# Cricetulus griseus I79_012757 – 4-trimethylaminobutyraldehyde dehydrogenase

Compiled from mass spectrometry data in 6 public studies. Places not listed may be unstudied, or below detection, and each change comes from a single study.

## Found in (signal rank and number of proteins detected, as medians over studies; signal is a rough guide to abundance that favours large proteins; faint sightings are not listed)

CHO cells — #400 of 1100 (1 study)
CHO-K1GS cells — #880 of 4700 (1 study)
V79 cells — #760 of 2200 (1 study)
CHO-K1 cells — #1100 of 3700 (4 studies, 380 to 1600)

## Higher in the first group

day 7 vs day 3 of fed-batch cultivation — CHO-K1 cells from 2 L bioreactor fed-batch cultivations — 1.6× (n=3)